Comt (Catechol O-methyltransferase) in Mus musculus (entries 1 to 201 of 402)

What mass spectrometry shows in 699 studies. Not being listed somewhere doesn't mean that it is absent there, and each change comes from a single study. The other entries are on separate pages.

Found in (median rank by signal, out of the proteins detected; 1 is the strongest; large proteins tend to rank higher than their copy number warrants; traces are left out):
mast cells; no. 240 of 6600 (1 study)
peritoneal macrophages; no. 270 of 6800 (1 study)
liver; no. 310 of 4500 (97 studies, middle half 190 to 430)
primary hepatocytes; no. 370 of 4900 (2 studies, 240 to 500)
reprogrammed hepatocytes; no. 350 of 3800 (1 study)
visceral adipose tissue; no. 460 of 6300 (2 studies, 220 to 710)
gonadal adipose tissue; no. 480 of 6400 (1 study)
subcutaneous adipose tissue; no. 530 of 6200 (2 studies, 300 to 750)
hepatocytes; no. 430 of 3900 (5 studies, 180 to 590)
kidney tubules; no. 570 of 6100 (2 studies, 570 to 580)
gonadal white adipocytes; no. 640 of 7600 (1 study)
renal proximal tubule cells; no. 340 of 2000 (1 study)
subcutaneous white adipose tissue; no. 630 of 6100 (3 studies, 310 to 1700)
epididymal white adipose tissue; no. 570 of 4800 (5 studies, 240 to 680)
alveolar macrophages; no. 540 of 4000 (1 study)
granulosa cells; no. 490 of 3200 (1 study)
small intestine; no. 670 of 6000 (2 studies, 370 to 980)
microglia; no. 690 of 5600 (10 studies, middle half 580 to 1100)
splenic red pulp macrophages; no. 750 of 6400 (1 study)
adipose tissue; no. 770 of 6500 (1 study)
cortical thymic epithelial cells; no. 530 of 2900 (1 study)
brown adipose tissue; no. 660 of 4300 (11 studies, middle half 440 to 920)
peritoneal mast cells; no. 710 of 4700 (1 study)
nucleus pulposus; no. 680 of 4300 (1 study)
paw skin; no. 900 of 6900 (2 studies, 830 to 960)
middle cerebral artery; no. 370 of 1100 (1 study)
pericytes; no. 810 of 5000 (1 study)
MEF cells; no. 820 of 5100 (1 study)
peritoneal exudate cells; no. 800 of 4700 (1 study)
reticulocytes; no. 520 of 2000 (1 study)
liver-recruited macrophages; no. 790 of 4600 (1 study)
cultured microglia; no. 980 of 7000 (1 study)
liver sinusoidal endothelial cells; no. 950 of 6500 (1 study)
kidney; no. 820 of 4800 (26 studies, middle half 710 to 960)
intestinal epithelial cells; no. 1000 of 7300 (1 study)
thymus; no. 1100 of 7900 (2 studies, 800 to 1400)
large intestine; no. 1100 of 7300 (1 study)
ileum; no. 1000 of 6100 (1 study)
preosteoclasts; no. 970 of 5600 (1 study)
spleen; no. 1100 of 7500 (9 studies, middle half 970 to 1500)
sciatic nerve; no. 990 of 5500 (6 studies, 750 to 1200)
sperm; no. 870 of 4200 (3 studies, 840 to 1000)
small mesenteric artery; no. 440 of 1100 (1 study)
bone marrow; no. 1200 of 7600 (2 studies, 1000 to 1300)
kidney (Mus musculus with Mouse kidney parvovirus); no. 620 of 2100 (1 study)
tenocytes; no. 1100 of 6200 (1 study)
heart infarct border zone; no. 730 of 2900 (1 study)
cardiac endothelial cells; no. 640 of 2100 (1 study)
MIN6 cells; no. 1000 of 5600 (2 studies, 1000 to 1100)
skin fibroblasts; no. 1000 of 5400 (1 study)
pancreatic islets; no. 1100 of 5700 (6 studies, 860 to 1200)
distal colon; no. 1100 of 6000 (1 study)
C2C12 cells; no. 1100 of 6100 (2 studies, 950 to 1300)
dorsal root ganglion; no. 1300 of 7900 (3 studies, 1000 to 3000)
proximal colon; no. 1100 of 5900 (1 study)
Hoxb8-derived macrophages; no. 1000 of 5100 (2 studies, 860 to 1200)
forebrain excitatory neurons; no. 980 of 4700 (1 study)
prostate; no. 810 of 3100 (2 studies, 750 to 870)
hematopoietic progenitor cells; no. 1200 of 6600 (1 study)
heart; no. 880 of 3600 (33 studies, middle half 720 to 1100)
thoracic aorta; no. 1300 of 7900 (1 study)
inhibitory forebrain neurons; no. 910 of 3800 (1 study)
heart left ventricle; no. 790 of 2900 (7 studies, 350 to 2500)
hematopoietic stem cells; no. 1100 of 5100 (2 studies, 940 to 1200)
muscle; no. 880 of 3500 (2 studies, 560 to 1200)
aorta; no. 900 of 3600 (5 studies, 780 to 960)
BV-2 cells; no. 1200 of 6000 (3 studies, 1000 to 1200)
intestine; no. 1200 of 6000 (4 studies, 470 to 2100)
MutuDC cells; no. 1200 of 6400 (1 study)
bone marrow-derived macrophages; no. 1000 of 4300 (12 studies, middle half 940 to 1300)
lung fibroblasts; no. 1300 of 7100 (1 study)
glomerulus; no. 1000 of 4200 (3 studies, 530 to 1600)
brain endothelial cells; no. 1000 of 4300 (5 studies, 890 to 2100)
iKras PDAC cells; no. 1100 of 5100 (1 study)
pancreas; no. 1400 of 7400 (2 studies, 1300 to 1400)
macrophages; no. 1200 of 5500 (2 studies, 1100 to 1200)
rectus femoris muscle; no. 830 of 2700 (1 study)
calvarial osteoblasts; no. 1100 of 4800 (1 study)
small intestine epithelium; no. 1000 of 4200 (2 studies, 840 to 1300)
leukemia stem cells; no. 1300 of 6100 (2 studies, 1100 to 1500)
cardiomyocytes; no. 1200 of 5500 (3 studies, 650 to 1200)
spinal cord macrophages; no. 1500 of 8400 (1 study)
RAW264.7 cells; no. 1100 of 4900 (5 studies, 970 to 1400)
gonadal white adipose tissue; no. 530 of 1000 (1 study)
small cell lung cancer cells; no. 1300 of 5700 (1 study)
left ventricle; no. 1200 of 4700 (6 studies, 650 to 1500)
lung; no. 1200 of 5400 (20 studies, middle half 1100 to 1400)
cecum; no. 1100 of 4200 (1 study)
blood myeloid cells; no. 1300 of 6000 (1 study)
γδT17 cells; no. 1300 of 6100 (1 study)
left atrium; no. 1200 of 5300 (2 studies, 970 to 1500)
jejunum; no. 1300 of 5400 (3 studies, 600 to 1500)
BMA3.1A7 cells; no. 1300 of 5500 (1 study)
stomach; no. 1500 of 7700 (3 studies, 1300 to 1500)
IMG microglial cells; no. 1500 of 7700 (2 studies)
LM3 cells; no. 1300 of 5800 (1 study)
right atrium; no. 1300 of 5500 (2 studies, 980 to 1700)
intestinal organoids; no. 1200 of 4600 (3 studies, 850 to 2000)
cerebral microvessels; no. 870 of 2300 (1 study)
dentate gyrus; no. 1200 of 4700 (1 study)
Paneth cells (Mus musculus with Salmonella enterica); no. 1200 of 4600 (1 study)
CLU177 cells; no. 1200 of 4100 (1 study)
Paneth cells; no. 1200 of 4600 (1 study)
right ventricle; no. 1300 of 4800 (4 studies, 1100 to 1500)
embryonic fibroblasts; no. 1300 of 5000 (23 studies, middle half 1100 to 1600)
peripheral nerve; no. 1000 of 2900 (1 study)
C2C12 myotubes; no. 1100 of 3700 (4 studies, 940 to 2300)
cortical cultures; no. 1200 of 4200 (1 study)
kidney cortex; no. 780 of 1700 (2 studies, 420 to 1100)
fetal liver HSPCs; no. 1200 of 3800 (1 study)
bEnd.3 cells; no. 1400 of 5300 (2 studies)
podocytes; no. 1400 of 5500 (2 studies, 1000 to 1800)
bone marrow-derived dendritic cells (Mus musculus with Murine coronavirus); no. 960 of 2600 (1 study)
skeletal muscle; no. 1100 of 3300 (15 studies, middle half 940 to 1500)
midbrain; no. 1400 of 5100 (1 study)
aortic root; no. 960 of 2400 (1 study)
blood plasma; no. 950 of 2400 (1 study)
mIMCD-3 cells; no. 1400 of 5100 (2 studies, 1000 to 1800)
immortalized macrophages; no. 1400 of 4900 (1 study)
bone marrow-derived dendritic cells; no. 1100 of 2900 (2 studies, 860 to 1300)
mesangial cells; no. 1200 of 3500 (1 study)
skeletal muscle fibers; no. 860 of 1800 (1 study)
AML12 cells; no. 1300 of 4100 (3 studies, 680 to 1700)
cardiac outflow tract; no. 1600 of 6200 (1 study)
retina; no. 1400 of 4500 (9 studies, middle half 1300 to 2000)
NCU10K cells; no. 1200 of 3600 (1 study)
gastrocnemius muscle; no. 1200 of 3400 (5 studies, 1000 to 1800)
Hoxb8 progenitor cells; no. 1400 of 4800 (1 study)
forepaw; no. 1200 of 3500 (1 study)
cancer-associated fibroblasts; no. 1600 of 5500 (1 study)
soleus muscle; no. 1500 of 4800 (5 studies, 1000 to 1600)
pancreatic cancer cells; no. 1800 of 7100 (1 study)
Y1 cells; no. 1200 of 3400 (1 study)
muscle stem cells; no. 1600 of 5900 (2 studies, 1300 to 2000)
aortic arch; no. 940 of 1900 (2 studies, 770 to 1100)
submandibular gland; no. 1300 of 3900 (1 study)
neural retina; no. 1700 of 6200 (2 studies, 1300 to 2200)
primary myoblasts; no. 1500 of 5000 (2 studies, 1300 to 1800)
NIH-3T3 cells; no. 1400 of 4100 (8 studies, middle half 1000 to 1600)
pulmonary artery smooth muscle cells; no. 1000 of 2200 (1 study)
KP-1 cells; no. 1300 of 3600 (1 study)
urine; no. 970 of 2000 (1 study)
colon (Mus musculus with Citrobacter rodentium); no. 1500 of 4700 (1 study)
ovary; no. 1800 of 6900 (2 studies, 1700 to 2000)
immortalized bone marrow-derived macrophages; no. 1600 of 5100 (3 studies, 680 to 2400)
lung tumor; no. 1600 of 5000 (2 studies, 870 to 2300)
CD8+ T cells; no. 1800 of 6800 (9 studies, middle half 1800 to 2400)
colon; no. 1300 of 3300 (12 studies, middle half 1100 to 1400)
sublingual gland; no. 1400 of 3900 (1 study)
primary neurons; no. 2200 of 9200 (1 study)
activated T cells; no. 1100 of 2300 (1 study)
diaphragm; no. 1800 of 6100 (1 study)
Th17 cells; no. 1600 of 4600 (2 studies, 1500 to 1600)
fibroblasts; no. 1800 of 6400 (2 studies, 1100 to 2600)
tibialis anterior muscle; no. 1200 of 2500 (2 studies, 1000 to 1300)
gastric epithelial cells; no. 1500 of 4400 (1 study)
muscle-tendon junction; no. 1400 of 3400 (1 study)
triceps brachii muscle; no. 1000 of 2000 (1 study)
astrocytes; no. 1800 of 6200 (1 study)
glomeruli; no. 2300 of 9700 (1 study)
colon epithelial cells; no. 1600 of 4700 (5 studies, 1100 to 3700)
cortex; no. 1500 of 4200 (3 studies, 1400 to 1700)
B16 cells; no. 1800 of 5600 (1 study)
brain; no. 1800 of 5700 (34 studies, middle half 1400 to 2200)
neuroblastoma tumor; no. 2200 of 8200 (2 studies, 2100 to 2300)
thalamus; no. 2300 of 8800 (1 study)
superior mesenteric artery; no. 1200 of 2400 (1 study)
KPK cells; no. 1500 of 3700 (1 study)
cerebrospinal fluid; no. 1300 of 2800 (1 study)
B16-F10 cells; no. 2100 of 7400 (1 study)
cortico-hippocampal neurons; no. 1500 of 3800 (1 study)
corpus callosum; no. 1800 of 5100 (2 studies, 1500 to 2100)
MPC3 cells; no. 1300 of 2500 (1 study)
striatum; no. 1900 of 5700 (7 studies, 1400 to 4000)
cecal submucosal edema; no. 1100 of 2100 (1 study)
lymph node fibroblastic reticular cells; no. 1300 of 2800 (1 study)
cortical GFP-negative cells; no. 1600 of 3900 (2 studies)
lens; no. 1400 of 3100 (2 studies, 1300 to 1600)
dorsal root ganglion macrophages; no. 1100 of 1900 (1 study)
preCFU-E bone marrow progenitors; no. 1700 of 4400 (1 study)
CD4+ T cells; no. 2200 of 7100 (7 studies, 880 to 3100)
cerebellum; no. 2100 of 6000 (7 studies, 1200 to 2700)
J774A.1 cells; no. 2100 of 5900 (1 study)
liver endothelial cells; no. 1700 of 4100 (1 study)
glomerular endothelial cells; no. 1700 of 4000 (1 study)
C2C12 myoblasts; no. 1100 of 1700 (1 study)
Hoxb8-derived neutrophils; no. 1700 of 3900 (1 study)
cortical astrocytes; no. 2200 of 6500 (1 study)
cortical cultures (Mus musculus with Human alphaherpesvirus 1); no. 1800 of 4100 (1 study)
spinal cord stem cell cultures; no. 1900 of 4900 (1 study)
bone marrow-derived macrophages (Mus musculus with Mycobacterium avium); no. 1300 of 2100 (1 study)
LLC cells; no. 2100 of 5500 (1 study)
quadriceps muscle; no. 1900 of 4700 (2 studies, 1400 to 2400)
spinal cord; no. 1700 of 3500 (3 studies, 1600 to 1700)
GT1-7 cells; no. 1700 of 3700 (1 study)
activated B cells; no. 2500 of 7800 (2 studies, 2200 to 2900)
T cells; no. 2200 of 6100 (3 studies, 1700 to 2700)
hippocampal neurons; no. 2500 of 7300 (2 studies, 1900 to 3000)
testis; no. 2100 of 5500 (8 studies, middle half 1200 to 2600)
CT26 cells; no. 1300 of 2100 (1 study)
AML cells; no. 2200 of 5600 (1 study)